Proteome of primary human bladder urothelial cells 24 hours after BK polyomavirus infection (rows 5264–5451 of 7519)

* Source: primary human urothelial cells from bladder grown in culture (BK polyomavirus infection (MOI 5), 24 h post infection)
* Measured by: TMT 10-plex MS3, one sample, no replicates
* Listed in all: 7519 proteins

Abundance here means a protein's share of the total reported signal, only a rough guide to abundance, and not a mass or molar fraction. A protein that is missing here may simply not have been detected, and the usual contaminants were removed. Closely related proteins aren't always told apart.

| Rank | Gene | Accession | Name | Share (ppm) |
| --- | --- | --- | --- | --- |
| 5264 | NDEL1 | Q9GZM8 | Nuclear distribution protein nudE-like 1 | 34 |
| 5265 | GEMIN8 | Q9NWZ8 | Gem-associated protein 8 | 34 |
| 5266 | LYST | Q99698 | Lysosomal-trafficking regulator | 34 |
| 5267 | TEX264 | Q9Y6I9 | Testis-expressed protein 264 | 34 |
| 5268 | NDUFA4 | O00483 | Cytochrome c oxidase subunit NDUFA4 | 34 |
| 5269 | PISD | Q9UG56 | Phosphatidylserine decarboxylase proenzyme, mitochondrial | 34 |
| 5270 | NACC2 | Q96BF6 | Nucleus accumbens-associated protein 2 | 34 |
| 5271 | DNAJC5 | Q9H3Z4 | DnaJ homolog subfamily C member 5 | 34 |
| 5272 | TMLHE | Q9NVH6 | Trimethyllysine dioxygenase, mitochondrial | 34 |
| 5273 | DCAF10 | Q5QP82 | DDB1- and CUL4-associated factor 10 | 34 |
| 5274 | JUND | P17535 | Transcription factor JunD | 34 |
| 5275 | CCNA2 | P20248 | Cyclin-A2 | 34 |
| 5276 | LOXL2 | Q9Y4K0 | Lysyl oxidase homolog 2 | 34 |
| 5277 | NRBP2 | Q9NSY0 | Nuclear receptor-binding protein 2 | 34 |
| 5278 | RFX5 | P48382 | DNA-binding protein RFX5 | 34 |
| 5279 | ARSA | P15289 | Arylsulfatase A | 34 |
| 5280 | CCNB2 | O95067 | G2/mitotic-specific cyclin-B2 | 34 |
| 5281 | HSF1 | Q00613 | Heat shock factor protein 1 | 34 |
| 5282 | MTRR | Q9UBK8 | Methionine synthase reductase | 34 |
| 5283 | PAPOLG | Q9BWT3 | Poly(A) polymerase gamma | 34 |
| 5284 | ARHGAP11A | Q6P4F7 | Rho GTPase-activating protein 11A | 34 |
| 5285 | GPCPD1 | Q9NPB8 | Glycerophosphocholine phosphodiesterase GPCPD1 | 34 |
| 5286 | ATF6 | P18850 | Cyclic AMP-dependent transcription factor ATF-6 alpha | 34 |
| 5287 | PRICKLE3 | H0Y413 | Prickle-like protein 3 | 34 |
| 5288 | MED27 | Q6P2C8 | Mediator of RNA polymerase II transcription subunit 27 | 34 |
| 5289 | ITM2B | Q9Y287 | Integral membrane protein 2B | 34 |
| 5290 | SCLY | Q96I15 | Selenocysteine lyase | 34 |
| 5291 | DENND11 | A4D1U4 | DENN domain-containing protein 11 | 34 |
| 5292 | HSD17B2 | P37059 | 17-beta-hydroxysteroid dehydrogenase type 2 | 34 |
| 5293 | CPNE2 | Q96FN4 | Copine-2 | 34 |
| 5294 | TIMM21 | Q9BVV7 | Mitochondrial import inner membrane translocase subunit Tim21 | 34 |
| 5295 | STK33 | Q9BYT3 | Serine/threonine-protein kinase 33 | 34 |
| 5296 | GATAD1 | Q8WUU5 | GATA zinc finger domain-containing protein 1 | 34 |
| 5297 | WBP2 | Q969T9 | WW domain-binding protein 2 | 34 |
| 5298 | TACO1 | Q9BSH4 | Translational activator of cytochrome c oxidase 1 | 34 |
| 5299 | PGAP4 | Q9BRR3 | GPI-N-acetylgalactosamine transferase PGAP4 | 34 |
| 5300 | SMG7 | Q92540 | Nonsense-mediated mRNA decay factor SMG7 | 34 |
| 5301 | SLC29A1 | Q99808 | Equilibrative nucleoside transporter 1 | 34 |
| 5302 | POLB | P06746 | DNA polymerase beta | 34 |
| 5303 | ELF3 | P78545 | ETS-related transcription factor Elf-3 | 34 |
| 5304 | LRCH1 | Q9Y2L9 | Leucine-rich repeat and calponin homology domain-containing protein 1 | 34 |
| 5305 | IL6ST | P40189 | Interleukin-6 receptor subunit beta | 34 |
| 5306 | MORF4L2 | Q15014 | Mortality factor 4-like protein 2 | 34 |
| 5307 | C9orf85 | Q96MD7 | Uncharacterized protein C9orf85 | 34 |
| 5308 | ZC3HC1 | Q86WB0 | Zinc finger C3HC-type protein 1 | 34 |
| 5309 | QTRT2 | Q9H974 | Queuine tRNA-ribosyltransferase accessory subunit 2 | 34 |
| 5310 | INPP5K | Q9BT40 | Inositol polyphosphate 5-phosphatase K | 34 |
| 5311 | ATF2 | P15336 | Cyclic AMP-dependent transcription factor ATF-2 | 34 |
| 5312 | CCDC59 | Q9P031 | Thyroid transcription factor 1-associated protein 26 | 34 |
| 5313 | MTSS2 | Q765P7 | Protein MTSS 2 | 34 |
| 5314 | PBX2 | P40425 | Pre-B-cell leukemia transcription factor 2 | 34 |
| 5315 | SINHCAF | Q9NP50 | SIN3-HDAC complex-associated factor | 34 |
| 5316 | PHKA2 | P46019 | Phosphorylase b kinase regulatory subunit alpha, liver isoform | 34 |
| 5317 | MRPL34 | M0R226 | 39S ribosomal protein L34, mitochondrial | 34 |
| 5318 | MRPL12 | P52815 | Large ribosomal subunit protein bL12m | 34 |
| 5319 | PIKFYVE | Q9Y2I7 | 1-phosphatidylinositol 3-phosphate 5-kinase | 34 |
| 5320 | SRD5A3 | Q9H8P0 | Polyprenal reductase | 34 |
| 5321 | LSM5 | Q9Y4Y9 | U6 snRNA-associated Sm-like protein LSm5 | 34 |
| 5322 | PLCD3 | Q8N3E9 | 1-phosphatidylinositol 4,5-bisphosphate phosphodiesterase delta-3 | 34 |
| 5323 | ASB1 | Q9Y576 | Ankyrin repeat and SOCS box protein 1 | 34 |
| 5324 | CLIP4 | Q8N3C7 | CAP-Gly domain-containing linker protein 4 | 34 |
| 5325 | NEFH | P12036 | Neurofilament heavy polypeptide | 34 |
| 5326 | AGA | P20933 | N(4)-(beta-N-acetylglucosaminyl)-L-asparaginase | 34 |
| 5327 | RUSF1 | Q96GQ5 | RUS family member 1 | 34 |
| 5328 | ISCU | Q9H1K1 | Iron-sulfur cluster assembly enzyme ISCU | 33 |
| 5329 | PTRHD1 | Q6GMV3 | Putative peptidyl-tRNA hydrolase PTRHD1 | 33 |
| 5330 | MLXIP | Q9HAP2 | MLX-interacting protein | 33 |
| 5331 | RAB3C | Q96E17 | Ras-related protein Rab-3C | 33 |
| 5332 | LZTS2 | Q9BRK4 | Leucine zipper putative tumor suppressor 2 | 33 |
| 5333 | PAG1 | Q9NWQ8 | Phosphoprotein associated with glycosphingolipid-enriched microdomains 1 | 33 |
| 5334 | SEPSECS | Q9HD40 | O-phosphoseryl-tRNA(Sec) selenium transferase | 33 |
| 5335 | TAF4 | O00268 | Transcription initiation factor TFIID subunit 4 | 33 |
| 5336 | C2orf76 | Q3KRA6 | UPF0538 protein C2orf76 | 33 |
| 5337 | DCAF16 | Q9NXF7 | DDB1- and CUL4-associated factor 16 | 33 |
| 5338 | TXNL4A | P83876 | Thioredoxin-like protein 4A | 33 |
| 5339 | FAM210A | Q96ND0 | Protein FAM210A | 33 |
| 5340 | NIN | Q8N4C6 | Ninein | 33 |
| 5341 | SLC25A19 | Q9HC21 | Mitochondrial thiamine pyrophosphate carrier | 33 |
| 5342 | NAB1 | Q13506 | NGFI-A-binding protein 1 | 33 |
| 5343 | TFCP2L1 | Q9NZI6 | Transcription factor CP2-like protein 1 | 33 |
| 5344 | TM7SF3 | Q9NS93 | Transmembrane 7 superfamily member 3 | 33 |
| 5345 | FBXL4 | Q9UKA2 | F-box/LRR-repeat protein 4 | 33 |
| 5346 | TRIM3 | O75382 | Tripartite motif-containing protein 3 | 33 |
| 5347 | SZT2 | Q5T011 | KICSTOR complex protein SZT2 | 33 |
| 5348 | DENND6A | Q8IWF6 | Protein DENND6A | 33 |
| 5349 | TAF5L | O75529 | TAF5-like RNA polymerase II p300/CBP-associated factor-associated factor 65 kDa subunit 5L | 33 |
| 5350 | MAP3K21 | Q5TCX8 | Mitogen-activated protein kinase kinase kinase 21 | 33 |
| 5351 | PRDM2 | Q13029 | PR domain zinc finger protein 2 | 33 |
| 5352 | STK38L | Q9Y2H1 | Serine/threonine-protein kinase 38-like | 33 |
| 5353 | MAML1 | Q92585 | Mastermind-like protein 1 | 33 |
| 5354 | ERI1 | Q8IV48 | 3'-5' exoribonuclease 1 | 33 |
| 5355 | HSPB8 | Q9UJY1 | Heat shock protein beta-8 | 33 |
| 5356 | TMED8 | Q6PL24 | Protein TMED8 | 33 |
| 5357 | PMM1 | Q92871 | Phosphomannomutase 1 | 33 |
| 5358 | PRKAR2B | P31323 | cAMP-dependent protein kinase type II-beta regulatory subunit | 33 |
| 5359 | HERPUD1 | Q15011 | Homocysteine-responsive endoplasmic reticulum-resident ubiquitin-like domain member 1 protein | 33 |
| 5360 | COPS9 | Q8WXC6 | COP9 signalosome complex subunit 9 | 33 |
| 5361 | EXT2 | Q93063 | Exostosin-2 | 33 |
| 5362 | RNF169 | Q8NCN4 | E3 ubiquitin-protein ligase RNF169 | 33 |
| 5363 | ZNF706 | Q9Y5V0 | Zinc finger protein 706 | 33 |
| 5364 | SNX8 | Q9Y5X2 | Sorting nexin-8 | 33 |
| 5365 | NCKIPSD | Q9NZQ3 | NCK-interacting protein with SH3 domain | 33 |
| 5366 | MPP1 | Q00013 | 55 kDa erythrocyte membrane protein | 33 |
| 5367 | BDH2 | Q9BUT1 | Dehydrogenase/reductase SDR family member 6 | 33 |
| 5368 | SGPP1 | Q9BX95 | Sphingosine-1-phosphate phosphatase 1 | 33 |
| 5369 | MTRF1L | Q9UGC7 | Peptide chain release factor 1-like, mitochondrial | 33 |
| 5370 | LGALSL | Q3ZCW2 | Galectin-related protein | 33 |
| 5371 | APOL1 | O14791 | Apolipoprotein L1 | 33 |
| 5372 | FBXO5 | Q9UKT4 | F-box only protein 5 | 33 |
| 5373 | GABARAPL1 | Q9H0R8 | Gamma-aminobutyric acid receptor-associated protein-like 1 | 33 |
| 5374 | DNAAF2 | Q9NVR5 | Protein kintoun | 33 |
| 5375 | MAZ | P56270 | Myc-associated zinc finger protein | 33 |
| 5376 | TPST1 | O60507 | Protein-tyrosine sulfotransferase 1 | 33 |
| 5377 | TRAPPC5 | Q8IUR0 | Trafficking protein particle complex subunit 5 | 33 |
| 5378 | SGTB | Q96EQ0 | Small glutamine-rich tetratricopeptide repeat-containing protein beta | 33 |
| 5379 | KDM2B | Q8NHM5 | Lysine-specific demethylase 2B | 33 |
| 5380 | PRKD1 | Q15139 | Serine/threonine-protein kinase D1 | 33 |
| 5381 | TRMU | O75648 | Mitochondrial tRNA-specific 2-thiouridylase 1 | 33 |
| 5382 | PPP1R14B | Q96C90 | Protein phosphatase 1 regulatory subunit 14B | 33 |
| 5383 | DHODH | Q02127 | Dihydroorotate dehydrogenase (quinone), mitochondrial | 33 |
| 5384 | COPZ1 | F8VVA7 | Coatomer subunit zeta-1 | 33 |
| 5385 | UBP1 | Q9NZI7 | Upstream-binding protein 1 | 33 |
| 5386 | SEC22A | Q96IW7 | Vesicle-trafficking protein SEC22a | 33 |
| 5387 | NTN4 | Q9HB63 | Netrin-4 | 33 |
| 5388 | WWC1 | Q8IX03 | Protein KIBRA | 33 |
| 5389 | FUNDC2 | Q9BWH2 | FUN14 domain-containing protein 2 | 33 |
| 5390 | ALG9 | Q9H6U8 | Alpha-1,2-mannosyltransferase ALG9 | 33 |
| 5391 | GJA1 | P17302 | Gap junction alpha-1 protein | 32 |
| 5392 | FAF2 | Q96CS3 | FAS-associated factor 2 | 32 |
| 5393 | PTPRA | B7Z2A4 | Receptor-type tyrosine-protein phosphatase | 32 |
| 5394 | ALOX15B | O15296 | Polyunsaturated fatty acid lipoxygenase ALOX15B | 32 |
| 5395 | PRR14L | Q5THK1 | Protein PRR14L | 32 |
| 5396 | EVL | Q9UI08 | Ena/VASP-like protein | 32 |
| 5397 | FERRY3 | Q9NQ89 | Ferry endosomal RAB5 effector complex subunit 3 | 32 |
| 5398 | NEK6 | Q9HC98 | Serine/threonine-protein kinase Nek6 | 32 |
| 5399 | PYCR3 | Q53H96 | Pyrroline-5-carboxylate reductase 3 | 32 |
| 5400 | GALNT11 | Q8NCW6 | Polypeptide N-acetylgalactosaminyltransferase 11 | 32 |
| 5401 | ADAM15 | Q13444 | Disintegrin and metalloproteinase domain-containing protein 15 | 32 |
| 5402 | SCAP | Q12770 | Sterol regulatory element-binding protein cleavage-activating protein | 32 |
| 5403 | CYP2S1 | Q96SQ9 | Cytochrome P450 2S1 | 32 |
| 5404 | CBLL1 | Q75N03 | E3 ubiquitin-protein ligase Hakai | 32 |
| 5405 | MCRS1 | Q96EZ8 | Microspherule protein 1 | 32 |
| 5406 | MCAM | P43121 | Cell surface glycoprotein MUC18 | 32 |
| 5407 | BCL7C | Q8WUZ0 | B-cell CLL/lymphoma 7 protein family member C | 32 |
| 5408 | ORC1 | Q13415 | Origin recognition complex subunit 1 | 32 |
| 5409 | NOP53 | Q9NZM5 | Ribosome biogenesis protein NOP53 | 32 |
| 5410 | WDR45 | Q9Y484 | WD repeat domain phosphoinositide-interacting protein 4 | 32 |
| 5411 | DHTKD1 | Q96HY7 | 2-oxoadipate dehydrogenase complex component E1 | 32 |
| 5412 | FAM204A | Q9H8W3 | Protein FAM204A | 32 |
| 5413 | OBSL1 | O75147 | Obscurin-like protein 1 | 32 |
| 5414 | BRD7 | Q9NPI1 | Bromodomain-containing protein 7 | 32 |
| 5415 | DPH5 | Q9H2P9 | Diphthine methyl ester synthase | 32 |
| 5416 | RFK | Q969G6 | Riboflavin kinase | 32 |
| 5417 | PEAK1 | Q9H792 | Inactive tyrosine-protein kinase PEAK1 | 32 |
| 5418 | CAB39L | Q9H9S4 | Calcium-binding protein 39-like | 32 |
| 5419 | EIF1AY | O14602 | Eukaryotic translation initiation factor 1A, Y-chromosomal | 32 |
| 5420 | THBD | P07204 | Thrombomodulin | 32 |
| 5421 | AP2S1 | M0QYZ2 | AP-2 complex subunit sigma | 32 |
| 5422 | TRIM11 | Q96F44 | E3 ubiquitin-protein ligase TRIM11 | 32 |
| 5423 | SNRNP27 | Q8WVK2 | U4/U6.U5 small nuclear ribonucleoprotein 27 kDa protein | 32 |
| 5424 | NDUFA2 | O43678 | NADH dehydrogenase [ubiquinone] 1 alpha subcomplex subunit 2 | 32 |
| 5425 | FOSL2 | P15408 | Fos-related antigen 2 | 32 |
| 5426 | SLC26A2 | P50443 | Sulfate transporter | 32 |
| 5427 | DHX32 | Q7L7V1 | Putative pre-mRNA-splicing factor ATP-dependent RNA helicase DHX32 | 32 |
| 5428 | NRBF2 | Q96F24 | Nuclear receptor-binding factor 2 | 32 |
| 5429 | FCHSD1 | Q86WN1 | F-BAR and double SH3 domains protein 1 | 32 |
| 5430 | WDR6 | Q9NNW5 | tRNA (34-2'-O)-methyltransferase regulator WDR6 | 32 |
| 5431 | NDUFB4 | O95168 | NADH dehydrogenase [ubiquinone] 1 beta subcomplex subunit 4 | 32 |
| 5432 | PIGA | P37287 | Phosphatidylinositol N-acetylglucosaminyltransferase subunit A | 32 |
| 5433 | ZMAT2 | Q96NC0 | Zinc finger matrin-type protein 2 | 32 |
| 5434 | TRPS1 | Q9UHF7 | Zinc finger transcription factor Trps1 | 32 |
| 5435 | PSMB10 | P40306 | Proteasome subunit beta type-10 | 32 |
| 5436 | GUSB | P08236 | Beta-glucuronidase | 32 |
| 5437 | SEC14L1 | Q92503 | SEC14-like protein 1 | 32 |
| 5438 | FRMD4A | Q9P2Q2 | FERM domain-containing protein 4A | 32 |
| 5439 | PRUNE2 | Q8WUY3 | Protein prune homolog 2 | 32 |
| 5440 | CTSZ | Q9UBR2 | Cathepsin Z | 32 |
| 5441 | GON7 | Q9BXV9 | EKC/KEOPS complex subunit GON7 | 32 |
| 5442 | SNX16 | P57768 | Sorting nexin-16 | 32 |
| 5443 | TENT2 | Q6PIY7 | Poly(A) RNA polymerase GLD2 | 32 |
| 5444 | SGO2 | Q562F6 | Shugoshin 2 | 32 |
| 5445 | TOM1 | O60784 | Target of Myb1 membrane trafficking protein | 32 |
| 5446 | NRP2 | O60462 | Neuropilin-2 | 32 |
| 5447 | CYGB | K7EMC7 | Cytoglobin | 32 |
| 5448 | TLE1 | Q04724 | Transducin-like enhancer protein 1 | 32 |
| 5449 | YIPF5 | Q969M3 | Protein YIPF5 | 32 |
| 5450 | RRAGC | Q9HB90 | Ras-related GTP-binding protein C | 32 |
| 5451 | TNIP2 | Q8NFZ5 | TNFAIP3-interacting protein 2 | 32 |